Homo sapiens TET2 (Methylcytosine dioxygenase TET2) [Q6N021]

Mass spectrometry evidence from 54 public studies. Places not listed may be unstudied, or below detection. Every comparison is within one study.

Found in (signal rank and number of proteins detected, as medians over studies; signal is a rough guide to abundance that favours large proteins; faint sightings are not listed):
  D283 Med cells: no. 2000 of 9600 (1 study)
  peripheral blood AML blasts: no. 1800 of 5500 (1 study)
  intrahepatic cholangiocarcinoma cell lines: no. 1800 of 2700 (1 study)
  MCF7 cells: no. 3300 of 8300 (4 studies, 1900 to 5400)
  glioblastoma cells: no. 3300 of 6900 (2 studies, 1400 to 5100)
  KBM-7 cells: no. 3700 of 7500 (1 study)
  peripheral blood leukemia cells: no. 3300 of 5600 (3 studies, 1800 to 3800)
  colon goblet cells: no. 3900 of 6800 (1 study)
  HEK293T cells: no. 4300 of 7000 (2 studies, 3500 to 5100)
  induced neurons: no. 5200 of 8000 (2 studies, 4000 to 6400)
  HAP1 cells: no. 5100 of 7600 (1 study)
  Jurkat cells: no. 5200 of 7700 (1 study)

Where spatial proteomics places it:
  nucleus: NCI-H1568 cells, NCI-H1975 cells, NCI-H2009 cells, NCI-H727 cells
  nucleosol: HCC827 cells, MCF7 cells, NCI-H322 cells

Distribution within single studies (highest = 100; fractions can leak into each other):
  MCF7 cells 100, CAL-51 cells 87, HCC1419 cells 63, HCC1143 cells 59, down to BT-20 cells 53
  REH cells 100, COG-LL-356h cells 86, HPB-ALL cells 83, CCRF-SB cells 78, down to DND-41 cells 15

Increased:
  primary B cells isolated from human peripheral blood and cultured; EBV infection (2 days) vs uninfected: 3-fold (n=3)
  primary B cells isolated from human peripheral blood and cultured; EBV infection (4 days) vs uninfected: 4.4-fold (n=3)
  primary B cells isolated from human peripheral blood and cultured; EBV infection (7 days) vs uninfected: 4-fold (n=3)
  primary B cells isolated from human peripheral blood and cultured; EBV infection (14 days) vs uninfected: 3.4-fold (n=3)
  primary B cells isolated from human peripheral blood and cultured; EBV infection (28 days) vs uninfected: 2.5-fold (n=3)
  embryoid bodies differentiated from human HS980 embryonic stem cells vs human HS980 embryonic stem cells; embryoid body differentiation vs undifferentiated stem cells: 1.8-fold (n=3)
  H9 human embryonic stem cells differentiating into induced neurons by NGN2 induction; day 1 vs day 0 of neuronal differentiation: 2.2-fold (n=2)
  H9 human embryonic stem cells differentiating into induced neurons by NGN2 induction; day 2 vs day 0 of neuronal differentiation: 2.3-fold (n=2)
  H9 human embryonic stem cells differentiating into induced neurons by NGN2 induction; day 4 vs day 0 of neuronal differentiation: 3.3-fold (n=2)
  H9 human embryonic stem cells differentiating into induced neurons by NGN2 induction; day 6 vs day 0 of neuronal differentiation: 3.6-fold (n=2); this study has 3 more such comparisons
  early-stage non-small cell lung cancer tumours; squamous cell carcinoma vs adenocarcinoma: 1.4-fold (n=32)
  early-stage non-small cell lung cancer tumours; large cell neuroendocrine carcinoma vs adenocarcinoma: 1.5-fold (n=10)
  human U251 glioblastoma cells under continuous temozolomide treatment; temozolomide for 21 days vs untreated: 2.2-fold (n=5)

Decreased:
  human HCT116 cells with auxin-inducible degron-tagged UPF1; auxin-induced UPF1 depletion (18 h) vs DMSO: 2-fold (n=5)
  human HCT116 cells with auxin-inducible degron-tagged UPF1; auxin-induced UPF1 depletion (24 h) vs DMSO: 1.5-fold (n=4)
  human HEK cells with inducible His-tagged SPG7; doxycycline-induced SPG7 E409Q vs uninduced (DMSO): 1.7-fold (n=5)
  human HEK293T cells; chronic heat stress 39 °C for 4 days vs 37 °C, Hsp90α knockout: 5.1-fold (n=3)
  human IMR90 lung fibroblasts; replicative senescence vs proliferative: quantified only in Proliferative (n=4)
  human hiPSC-derived Ngn2-induced neurons vs human hiPSCs; Ngn2-induced neurons (18 days) vs hiPSCs: 7.3-fold (n=2)
  human MCF7 breast cancer cells; STARD7 shRNA knockdown vs control shRNA: 3.3-fold (n=3)
  human MCF7 breast cancer cells; long-term estrogen-deprived (LTED) vs parental, both serum-starved and unstimulated: quantified only in parental 0 min (n=3)
  human MCF7 breast cancer cells; long-term estrogen-deprived (LTED) cells in their own estrogen-free medium vs parental cells in normal medium: quantified only in parental (n=3)
  human MDA-MB-231 breast cancer cells; palbociclib (7 days) vs DMSO, in serum-containing medium: 1.6-fold (n=2)
  human MDA-MB-231 breast cancer cells; palbociclib (7 days) vs DMSO, serum-free medium for the last 24 h: 1.7-fold (n=3)
  human NB1 neuroblastoma cells; ALKAL2 with lorlatinib vs ALKAL2 alone, 24 h: 1.6-fold (n=2)
  human SW620 colorectal adenocarcinoma cells vs human SW480 colorectal adenocarcinoma cells; SW620 vs SW480 cells: 1.7-fold (n=3)

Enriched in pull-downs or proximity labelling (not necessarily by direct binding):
  co-immunoprecipitates from transfected human cells; IL-23alpha co-IP vs empty vector, both UV-irradiated: 3-fold (n=3)
  BioID streptavidin pull-downs of BirA*-GR from human Flp-In T-REx 293 cells vs streptavidin pull-downs of BirA* control from human Flp-In T-REx 293 cells; BirA*-GR pull-down vs BirA* alone, both with dexamethasone: 5.4-fold (n=2)
  anti-FLAG pull-downs from human HEK293 cells stably expressing FLAG-HA-tagged proteins; KAT6A wild-type pull-down vs GFP alone: 7.4-fold (n=2)
  anti-FLAG pull-downs from human HEK293 cells stably expressing FLAG-HA-tagged proteins; KAT6A WH1 KQ-AA mutant pull-down vs GFP alone: 8.8-fold (n=3)
  streptavidin pull-downs from human HEK293T cells transiently expressing BirA* fusion proteins; BirA*-CoREST1 pull-down vs BirA*-NLS: 2.1-fold (n=3)
  streptavidin pull-downs of biotinylated proteins from human HEK293T cells; N-terminal BirA-PAX3-FOXO1 proximity labelling vs BirA alone: quantified only in N-BirA PAX3-FOXO1 (n=4)
  streptavidin pull-downs of biotinylated proteins from human HEK293T cells; C-terminal BirA-PAX3-FOXO1 proximity labelling vs BirA alone: quantified only in C-BirA PAX3-FOXO1 (n=4)
  streptavidin pull-downs of biotinylated proteins from human HEK293T cells expressing BioID-Myc constructs; BioID-Myc-EYA4 pull-down vs BioID-Myc alone: 6.9-fold (n=4)
  streptavidin pull-downs of biotinylated proteins from human HEK293T cells expressing miniTurbo fusions; MAFG miniTurbo pull-down (DMSO) vs NLS-miniTurbo control: quantified only in MAFG DMSO (n=2)
  streptavidin pull-downs of biotinylated proteins from human HEK293T cells expressing miniTurbo fusions; ZNF746 miniTurbo pull-down (DMSO) vs NLS-miniTurbo control: quantified only in ZNF746 DMSO (n=3)
  neutravidin pull-downs of biotinylated proteins from human NB4 cells expressing BirA ligase; C/EBPα p42-BirA vs BirA alone: 15-fold (n=8)
  anti-FLAG pull-downs from human SW480 colon cancer cells; Flag-Tet2CD pull-down vs empty vector pull-down: quantified only in SW480 Tet2CD (n=3, technical repeats)
  anti-FLAG pull-downs from human SW620 colon cancer cells; Flag-Tet2CD pull-down vs empty vector pull-down: 43000-fold (n=3, technical repeats)
  streptavidin pull-downs from human U2OS cell lines stably expressing TurboID constructs; TurboID-PML 3MAS mutant vs TurboID alone: quantified only in PML 3MAS (n=3)
  streptavidin pull-downs from human U2OS cells expressing myc-BirA* constructs; myc-BirA*-TLE1 proximity labelling vs myc-BirA* alone: quantified only in TLE1 bait (n=2)
  streptavidin pull-downs from human U2OS cells expressing myc-BirA* constructs; myc-BirA*-TLE3 proximity labelling vs myc-BirA* alone: quantified only in TLE3 bait (n=2)

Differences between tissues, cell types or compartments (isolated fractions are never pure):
  Homo sapiens; ductal organoids vs exocrine tissue: quantified only in Ductal organoids (n=2)

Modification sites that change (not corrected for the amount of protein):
  K110 acetylation (Q6N021): human HAP1 cells; MS-275 (3 µM, 24 h) vs untreated: 1.6-fold lower (n=3)
  K53 acetylation (Q6N021): human HAP1 cells; MS-275 (3 µM, 24 h) vs untreated: 1.9-fold lower (n=3)
  K542 acetylation (Q6N021): human HAP1 cells; MS-275 (3 µM, 24 h) vs untreated: 1.4-fold lower (n=3)
  K948 acetylation (Q6N021): human HAP1 cells; MS-275 (3 µM, 24 h) vs untreated: 1.8-fold lower (n=3)
  S1107 phosphorylation (Q6N021): human MCF7 breast cancer cells; tamoxifen-resistant (TAMR) vs parental, both serum-starved and unstimulated: 6.2-fold lower (n=3)
  S1107 phosphorylation (Q6N021): human pancreatic ductal adenocarcinoma cells; copanlisib (24 h) vs vehicle control (24 h): 2.3-fold lower (n=3)
  S1107 phosphorylation (Q6N021): human pancreatic ductal adenocarcinoma cells; copanlisib plus subasumstat (24 h) vs vehicle control (24 h): 2.3-fold lower (n=3)
  S1107 phosphorylation (Q6N021): human U251 glioblastoma cells; 10 µM ALGERNON (72 h) vs untreated: 1.9-fold higher (n=4)
  S75 phosphorylation (Q6N021): human MIA PaCa-2 pancreatic cancer cells; MRTX1257 (24 h) vs DMSO: 1.4-fold higher (n=4)
  S99 phosphorylation (Q6N021): human Jurkat T cells; activation for 18 h vs unstimulated: 1.7-fold higher (n=3)
  T1114 phosphorylation (Q6N021): human BL-2 Burkitt lymphoma cells; 30 min anti-IgM stimulation vs unstimulated, both with DMSO solvent: 1.9-fold lower (n=2)
  T1122 phosphorylation (Q6N021): human BL-2 Burkitt lymphoma cells; 30 min anti-IgM stimulation vs unstimulated, both with DMSO solvent: 1.4-fold lower (n=2)
  T397 phosphorylation (Q6N021): human BT-474 cells; 10% serum (10 min) vs untreated: 77-fold lower (n=4)